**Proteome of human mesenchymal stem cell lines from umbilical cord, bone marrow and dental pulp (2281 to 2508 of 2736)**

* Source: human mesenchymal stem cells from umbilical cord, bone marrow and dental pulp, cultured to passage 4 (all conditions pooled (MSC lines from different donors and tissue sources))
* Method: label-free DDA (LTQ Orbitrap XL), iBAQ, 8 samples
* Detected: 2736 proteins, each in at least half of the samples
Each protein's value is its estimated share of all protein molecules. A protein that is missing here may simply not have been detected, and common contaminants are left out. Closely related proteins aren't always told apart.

CPSF3 (Cleavage and polyadenylation specificity factor subunit 3): 4.3 ppm, found in 6 of 8; PSME2 (Proteasome activator complex subunit 2): 4.3 ppm, found in 6 of 8; ASCC3 (Activating signal cointegrator 1 complex subunit 3): 4.3 ppm, found in 7 of 8; COL16A1 (Collagen alpha-1(XVI) chain): 4.2 ppm, found in 7 of 8; ARMC9 (LisH domain-containing protein ARMC9): 4.2 ppm; GIPC1 (PDZ domain-containing protein GIPC1): 4.2 ppm, found in 5 of 8; PDCD10 (Programmed cell death protein 10): 4.2 ppm, found in 4 of 8; PDP1 ([Pyruvate dehydrogenase [acetyl-transferring]]-phosphatase 1, mitochondrial): 4.2 ppm; ME3 (NADP-dependent malic enzyme, mitochondrial): 4.2 ppm; WBP11 (WW domain-binding protein 11): 4.1 ppm, found in 4 of 8; MMS19 (MMS19 nucleotide excision repair protein homolog): 4.1 ppm; CHCHD6 (MICOS complex subunit MIC25): 4.1 ppm, found in 4 of 8; MAPK1 (Mitogen-activated protein kinase 1): 4.1 ppm, found in 6 of 8; ENO2 (Gamma-enolase): 4.1 ppm, found in 5 of 8; NAMPT (Nicotinamide phosphoribosyltransferase): 4.1 ppm, found in 6 of 8; ACAD8 (Isobutyryl-CoA dehydrogenase, mitochondrial): 4.1 ppm, found in 4 of 8; ARFIP1 (Arfaptin-1): 4.1 ppm, found in 5 of 8; CES1 (Liver carboxylesterase 1): 4.1 ppm, found in 4 of 8; ABI1 (Abl interactor 1): 4.1 ppm, found in 5 of 8; TRIP6 (Thyroid receptor-interacting protein 6): 4.1 ppm, found in 5 of 8; DOLK (Dolichol kinase): 4.1 ppm, found in 5 of 8; BRCC3 (Lys-63-specific deubiquitinase BRCC36): 4 ppm, found in 6 of 8; CYP27A1 (Sterol 26-hydroxylase, mitochondrial): 4 ppm, found in 7 of 8; RMND1 (Required for meiotic nuclear division protein 1 homolog): 4 ppm, found in 5 of 8; GID8 (Glucose-induced degradation protein 8 homolog): 4 ppm, found in 5 of 8; API5 (Apoptosis inhibitor 5): 4 ppm, found in 7 of 8; EDC4 (Enhancer of mRNA-decapping protein 4): 4 ppm, found in 7 of 8; NEDD4 (E3 ubiquitin-protein ligase NEDD4): 4 ppm, found in 7 of 8; ACOX2 (Peroxisomal acyl-coenzyme A oxidase 2): 4 ppm, found in 5 of 8.
CPD (Carboxypeptidase D): 4 ppm, found in 6 of 8; DDX47 (Probable ATP-dependent RNA helicase DDX47): 4 ppm, found in 4 of 8; PCNA (Proliferating cell nuclear antigen): 3.9 ppm, found in 4 of 8; LRRFIP2 (Leucine-rich repeat flightless-interacting protein 2): 3.9 ppm, found in 6 of 8; RECK (Reversion-inducing cysteine-rich protein with Kazal motifs): 3.9 ppm, found in 6 of 8; UTP18 (U3 small nucleolar RNA-associated protein 18 homolog): 3.9 ppm, found in 6 of 8; ARHGEF7 (Rho guanine nucleotide exchange factor 7): 3.9 ppm, found in 7 of 8; ITGB3 (Integrin beta-3): 3.9 ppm, found in 6 of 8; ECPAS (Proteasome adapter and scaffold protein ECM29): 3.9 ppm; AARS2 (Alanine--tRNA ligase, mitochondrial): 3.9 ppm; WDR26 (WD repeat-containing protein 26): 3.9 ppm, found in 6 of 8; BCKDK (Branched-chain alpha-ketoacid dehydrogenase kinase): 3.9 ppm, found in 6 of 8; CCNY (Cyclin-Y): 3.9 ppm, found in 7 of 8; VPS53 (Vacuolar protein sorting-associated protein 53 homolog): 3.8 ppm, found in 7 of 8; SYNPO2 (Synaptopodin-2): 3.8 ppm, found in 6 of 8; KIAA0586 (Protein TALPID3): 3.8 ppm, found in 4 of 8; PTPN9 (Tyrosine-protein phosphatase non-receptor type 9): 3.8 ppm, found in 7 of 8; CHPF (Chondroitin sulfate synthase 2): 3.8 ppm, found in 6 of 8; PTDSS2 (Phosphatidylserine synthase 2): 3.8 ppm, found in 6 of 8; PPOX (Protoporphyrinogen oxidase): 3.8 ppm, found in 7 of 8; TNC (Tenascin): 3.7 ppm, found in 5 of 8; DOCK5 (Dedicator of cytokinesis protein 5): 3.7 ppm; MON2 (Protein MON2 homolog): 3.7 ppm, found in 6 of 8; RSF1 (Remodeling and spacing factor 1): 3.7 ppm, found in 5 of 8; PDCD4 (Programmed cell death protein 4): 3.7 ppm, found in 4 of 8; PANX1 (Pannexin-1): 3.7 ppm, found in 4 of 8; GGT5 (Glutathione hydrolase 5 proenzyme): 3.7 ppm, found in 5 of 8; ARMC8 (Armadillo repeat-containing protein 8): 3.7 ppm, found in 7 of 8; WDR36 (WD repeat-containing protein 36): 3.7 ppm, found in 6 of 8.
PPP4C (Serine/threonine-protein phosphatase 4 catalytic subunit): 3.6 ppm, found in 4 of 8; HSPA12A (Heat shock 70 kDa protein 12A): 3.6 ppm, found in 7 of 8; KRR1 (KRR1 small subunit processome component homolog): 3.6 ppm, found in 4 of 8; EIF2B5 (Translation initiation factor eIF2B subunit epsilon): 3.6 ppm, found in 6 of 8; MAP1S (Microtubule-associated protein 1S): 3.6 ppm; BOP1 (Ribosome biogenesis protein BOP1): 3.6 ppm, found in 6 of 8; NBEA (Neurobeachin): 3.6 ppm, found in 6 of 8; TIAL1 (Nucleolysin TIAR): 3.5 ppm, found in 4 of 8; C17orf75 (Protein Njmu-R1): 3.5 ppm; SPR (Sepiapterin reductase): 3.5 ppm, found in 5 of 8; CCNH (Cyclin-H): 3.5 ppm, found in 7 of 8; NARS2 (Asparaginyl-tRNA synthetase): 3.5 ppm, found in 5 of 8; ADAM10 (Disintegrin and metalloproteinase domain-containing protein 10): 3.5 ppm, found in 6 of 8; CUL3 (Cullin-3): 3.5 ppm, found in 7 of 8; EMG1 (Ribosomal RNA small subunit methyltransferase NEP1): 3.4 ppm, found in 4 of 8; SEC16A (Protein transport protein Sec16A): 3.4 ppm; SLC4A7 (Sodium bicarbonate cotransporter 3): 3.4 ppm, found in 7 of 8; DDX27 (Probable ATP-dependent RNA helicase DDX27): 3.4 ppm, found in 6 of 8; ANKH (Mineralization regulator ANKH): 3.4 ppm, found in 6 of 8; ALG6 (Dolichyl pyrophosphate Man9GlcNAc2 alpha-1,3-glucosyltransferase): 3.4 ppm, found in 4 of 8; HEATR1 (HEAT repeat-containing protein 1): 3.4 ppm; TBL1XR1/TBL1X (F-box-like/WD repeat-containing protein TBL1XR1): 3.3 ppm, found in 6 of 8; SRGAP1 (SLIT-ROBO Rho GTPase-activating protein 1): 3.3 ppm; BYSL (Bystin): 3.3 ppm, found in 7 of 8; AKR1B1 (Aldo-keto reductase family 1 member B1): 3.3 ppm, found in 4 of 8; MICAL1 ([F-actin]-monooxygenase MICAL1): 3.3 ppm, found in 6 of 8; SLC27A1 (Long-chain fatty acid transport protein 1): 3.3 ppm, found in 5 of 8; ITGBL1 (Integrin beta-like protein 1): 3.2 ppm, found in 4 of 8; DNAJC1 (DnaJ homolog subfamily C member 1): 3.2 ppm, found in 7 of 8.
RFLNA (Refilin-A): 3.2 ppm, found in 4 of 8; GALNT5 (Polypeptide N-acetylgalactosaminyltransferase 5): 3.2 ppm, found in 5 of 8; PSIP1 (PC4 and SFRS1-interacting protein): 3.2 ppm, found in 5 of 8; MRPS26 (Small ribosomal subunit protein mS26): 3.2 ppm, found in 5 of 8; VPS51 (Vacuolar protein sorting-associated protein 51 homolog): 3.2 ppm; CNDP2 (Cytosolic non-specific dipeptidase): 3.2 ppm, found in 6 of 8; SIRT3 (NAD-dependent protein deacetylase sirtuin-3, mitochondrial): 3.2 ppm, found in 4 of 8; ACSS3 (Acyl-CoA synthetase short-chain family member 3, mitochondrial): 3.2 ppm, found in 4 of 8; ITPRIP (Inositol 1,4,5-trisphosphate receptor-interacting protein): 3.2 ppm, found in 5 of 8; RPS6KA3 (Ribosomal protein S6 kinase alpha-3): 3.2 ppm, found in 6 of 8; THOC5 (THO complex subunit 5): 3.2 ppm, found in 7 of 8; SIAE (Sialate O-acetylesterase): 3.1 ppm, found in 4 of 8; ABHD16A (Phosphatidylserine lipase ABHD16A): 3.1 ppm, found in 5 of 8; PDXK (Pyridoxal kinase): 3.1 ppm, found in 6 of 8; CUL5 (Cullin-5): 3.1 ppm; CCDC22 (Coiled-coil domain-containing protein 22): 3.1 ppm, found in 7 of 8; ESD (S-formylglutathione hydrolase): 3.1 ppm, found in 4 of 8; DDX46 (Probable ATP-dependent RNA helicase DDX46): 3 ppm, found in 7 of 8; HDGF (Hepatoma-derived growth factor): 3 ppm, found in 4 of 8; CCDC51 (Mitochondrial potassium channel): 3 ppm, found in 5 of 8; CYP2U1 (Cytochrome P450 2U1): 3 ppm, found in 5 of 8; SRRM2 (Serine/arginine repetitive matrix protein 2): 3 ppm, found in 6 of 8; CCDC50 (Coiled-coil domain-containing protein 50): 3 ppm, found in 5 of 8; PDPR (Pyruvate dehydrogenase phosphatase regulatory subunit, mitochondrial): 2.9 ppm, found in 7 of 8; PACS1 (Phosphofurin acidic cluster sorting protein 1): 2.9 ppm, found in 4 of 8; DHX36 (ATP-dependent DNA/RNA helicase DHX36): 2.9 ppm, found in 7 of 8; FAM234A (Protein FAM234A): 2.9 ppm, found in 5 of 8; RILPL1 (RILP-like protein 1): 2.9 ppm; CTTNBP2NL (CTTNBP2 N-terminal-like protein): 2.9 ppm.
PCID2 (PCI domain-containing protein 2): 2.9 ppm, found in 5 of 8; PXK (PX domain-containing protein kinase-like protein): 2.9 ppm, found in 6 of 8; TRIM5 (Tripartite motif-containing protein 5): 2.9 ppm, found in 4 of 8; AKAP17A (A-kinase anchor protein 17A): 2.9 ppm, found in 4 of 8; DDX3Y (ATP-dependent RNA helicase DDX3Y): 2.9 ppm, found in 4 of 8; MTREX (Exosome RNA helicase MTR4): 2.9 ppm, found in 7 of 8; DIS3 (Exosome complex exonuclease RRP44): 2.8 ppm, found in 7 of 8; XRN2 (5'-3' exoribonuclease 2): 2.8 ppm, found in 6 of 8; LUZP1 (Leucine zipper protein 1): 2.8 ppm, found in 7 of 8; SYNE3 (Nesprin-3): 2.8 ppm, found in 7 of 8; COL11A1 (Collagen alpha-1(XI) chain): 2.8 ppm, found in 7 of 8; SYNE1 (Nesprin-1): 2.8 ppm; UTP15 (U3 small nucleolar RNA-associated protein 15 homolog): 2.8 ppm, found in 4 of 8; CCPG1 (Cell cycle progression protein 1): 2.8 ppm, found in 4 of 8; FOCAD (Focadhesin): 2.8 ppm, found in 7 of 8; CNOT1 (CCR4-NOT transcription complex subunit 1): 2.8 ppm, found in 7 of 8; TRIM22 (E3 ubiquitin-protein ligase TRIM22): 2.8 ppm, found in 6 of 8; DCAF8 (DDB1- and CUL4-associated factor 8): 2.7 ppm, found in 4 of 8; TRIM4 (E3 ubiquitin-protein ligase TRIM4): 2.7 ppm, found in 6 of 8; PACSIN2 (Protein kinase C and casein kinase substrate in neurons protein 2): 2.7 ppm, found in 4 of 8; SPECC1L (Cytospin-A): 2.7 ppm, found in 5 of 8; ITPR3 (Inositol 1,4,5-trisphosphate-gated calcium channel ITPR3): 2.7 ppm, found in 7 of 8; TCERG1 (Transcription elongation regulator 1): 2.7 ppm, found in 6 of 8; SEMA3C (Semaphorin-3C): 2.7 ppm, found in 4 of 8; LIMCH1 (LIM and calponin homology domains-containing protein 1): 2.7 ppm, found in 4 of 8; NOL11 (Nucleolar protein 11): 2.7 ppm, found in 6 of 8; TNFRSF10B (Tumor necrosis factor receptor superfamily member 10B): 2.6 ppm, found in 6 of 8; RAD50 (DNA repair protein RAD50): 2.6 ppm; RIC8A (Chaperone Ric-8A): 2.6 ppm, found in 6 of 8.
ADSL (Adenylosuccinate lyase): 2.6 ppm, found in 5 of 8; EPS15 (Epidermal growth factor receptor substrate 15): 2.6 ppm, found in 4 of 8; HUWE1 (E3 ubiquitin-protein ligase HUWE1): 2.6 ppm; U2SURP (U2 snRNP-associated SURP motif-containing protein): 2.6 ppm; DDX50 (ATP-dependent RNA helicase DDX50): 2.6 ppm; GFM2 (Ribosome-releasing factor 2, mitochondrial): 2.6 ppm, found in 6 of 8; JUP (Junction plakoglobin): 2.6 ppm; USP7 (Ubiquitin carboxyl-terminal hydrolase 7): 2.6 ppm; ADAM9 (Disintegrin and metalloproteinase domain-containing protein 9): 2.6 ppm, found in 5 of 8; NR3C1 (Glucocorticoid receptor): 2.5 ppm, found in 5 of 8; PLEK (Pleckstrin): 2.5 ppm, found in 5 of 8; EPM2AIP1 (EPM2A-interacting protein 1): 2.5 ppm, found in 6 of 8; ODR4 (Protein odr-4 homolog): 2.5 ppm, found in 4 of 8; SNX27 (Sorting nexin-27): 2.5 ppm, found in 6 of 8; RAB8B (Ras-related protein Rab-8B): 2.5 ppm, found in 4 of 8; DCUN1D3 (DCN1-like protein 3): 2.5 ppm, found in 4 of 8; ANO6 (Anoctamin-6): 2.5 ppm, found in 6 of 8; PRKD1 (Serine/threonine-protein kinase D1): 2.5 ppm, found in 6 of 8; ABCC4 (ATP-binding cassette sub-family C member 4): 2.5 ppm, found in 7 of 8; NFKB2 (Nuclear factor NF-kappa-B p100 subunit): 2.5 ppm, found in 6 of 8; VPS39 (Vam6/Vps39-like protein): 2.5 ppm; VPS52 (Vacuolar protein sorting-associated protein 52 homolog): 2.5 ppm; MTMR6 (Phosphatidylinositol-3,5-bisphosphate 3-phosphatase MTMR6): 2.5 ppm, found in 5 of 8; TRIM3 (Tripartite motif-containing protein 3): 2.4 ppm; STAT6 (Signal transducer and activator of transcription 6): 2.4 ppm, found in 4 of 8; LAS1L (Ribosomal biogenesis protein LAS1L): 2.4 ppm, found in 6 of 8; ZFR (Zinc finger RNA-binding protein): 2.4 ppm, found in 5 of 8; UTP3 (Something about silencing protein 10): 2.4 ppm, found in 5 of 8; PRORP (Mitochondrial ribonuclease P catalytic subunit): 2.4 ppm, found in 6 of 8.
IQGAP2 (Ras GTPase-activating-like protein IQGAP2): 2.4 ppm, found in 5 of 8; TPP2 (Tripeptidyl-peptidase 2): 2.4 ppm, found in 4 of 8; MFSD12 (Major facilitator superfamily domain-containing protein 12): 2.4 ppm, found in 7 of 8; SLC25A46 (Mitochondrial outer membrane protein SLC25A46): 2.4 ppm, found in 5 of 8; TUBGCP2 (Gamma-tubulin complex component 2): 2.4 ppm, found in 7 of 8; PEAK1 (Inactive tyrosine-protein kinase PEAK1): 2.4 ppm, found in 6 of 8; DOCK7 (Dedicator of cytokinesis protein 7): 2.4 ppm, found in 7 of 8; ABCB7 (Iron-sulfur clusters transporter ABCB7, mitochondrial): 2.4 ppm, found in 5 of 8; HSPA2 (Heat shock-related 70 kDa protein 2): 2.4 ppm, found in 4 of 8; INTS3 (Integrator complex subunit 3): 2.4 ppm; GAPVD1 (GTPase-activating protein and VPS9 domain-containing protein 1): 2.4 ppm, found in 5 of 8; SART1 (U4/U6.U5 tri-snRNP-associated protein 1): 2.3 ppm, found in 6 of 8; AARS1 (Alanine--tRNA ligase, cytoplasmic): 2.3 ppm; GLYR1 (Cytokine-like nuclear factor N-PAC): 2.3 ppm, found in 5 of 8; YTHDF2 (YTH domain-containing family protein 2): 2.3 ppm, found in 4 of 8; OSBPL3 (Oxysterol-binding protein-related protein 3): 2.3 ppm, found in 5 of 8; NUP58 (Nucleoporin p58/p45): 2.3 ppm, found in 4 of 8; PXN (Paxillin): 2.3 ppm; NOL9 (Polynucleotide 5'-hydroxyl-kinase NOL9): 2.3 ppm, found in 5 of 8; TBC1D2 (TBC1 domain family member 2A): 2.3 ppm, found in 5 of 8; TBC1D10B (TBC1 domain family member 10B): 2.3 ppm, found in 5 of 8; TLN2 (Talin-2): 2.3 ppm; VPS25 (Vacuolar protein-sorting-associated protein 25): 2.3 ppm, found in 4 of 8; IFIT5 (Interferon-induced protein with tetratricopeptide repeats 5): 2.3 ppm, found in 6 of 8; COL4A2 (Collagen alpha-2(IV) chain): 2.3 ppm, found in 4 of 8; GOLGB1 (Golgin subfamily B member 1): 2.3 ppm, found in 7 of 8; PRPF3 (U4/U6 small nuclear ribonucleoprotein Prp3): 2.3 ppm, found in 6 of 8; GPR107 (Protein GPR107): 2.3 ppm, found in 6 of 8; SMARCC2 (SWI/SNF complex subunit SMARCC2): 2.2 ppm, found in 5 of 8.
PPP1R12C (Protein phosphatase 1 regulatory subunit 12C): 2.2 ppm, found in 6 of 8; CCAR1 (Cell division cycle and apoptosis regulator protein 1): 2.2 ppm, found in 6 of 8; NDEL1/NDE1 (Nuclear distribution protein nudE-like 1): 2.2 ppm, found in 6 of 8; TUBGCP3 (Gamma-tubulin complex component 3): 2.2 ppm, found in 5 of 8; NOL6 (Nucleolar protein 6): 2.2 ppm, found in 7 of 8; SMPD4 (Sphingomyelin phosphodiesterase 4): 2.2 ppm, found in 5 of 8; APLP2 (Amyloid beta precursor like protein 2): 2.2 ppm, found in 5 of 8; PARP9 (Protein mono-ADP-ribosyltransferase PARP9): 2.2 ppm, found in 5 of 8; FMR1 (Fragile X mental retardation protein 1): 2.1 ppm, found in 4 of 8; MOSPD2 (Motile sperm domain-containing protein 2): 2.1 ppm, found in 4 of 8; CDC16 (Cell division cycle protein 16 homolog): 2.1 ppm, found in 6 of 8; VPS41 (Vacuolar protein sorting-associated protein 41 homolog): 2.1 ppm; HK2 (Hexokinase-2): 2.1 ppm, found in 5 of 8; LMF1 (Lipase maturation factor 1): 2.1 ppm, found in 4 of 8; GLRX3 (Glutaredoxin-3): 2.1 ppm, found in 6 of 8; COL4A1 (Collagen alpha-1(IV) chain): 2.1 ppm, found in 4 of 8; RDX (Radixin): 2.1 ppm, found in 5 of 8; COG4 (Conserved oligomeric Golgi complex subunit 4): 2.1 ppm, found in 5 of 8; C3 (Complement C3): 2.1 ppm; MGAT5 (Alpha-1,6-mannosylglycoprotein 6-beta-N-acetylglucosaminyltransferase A): 2 ppm, found in 4 of 8; BICD2 (Protein bicaudal D homolog 2): 2 ppm, found in 5 of 8; IBA57 (Iron-sulfur cluster assembly factor IBA57, mitochondrial): 2 ppm, found in 4 of 8; MFN2 (Mitofusin-2): 2 ppm, found in 4 of 8; DAGLB (Diacylglycerol lipase-beta): 2 ppm, found in 5 of 8; PI4KA (Phosphatidylinositol 4-kinase alpha): 2 ppm.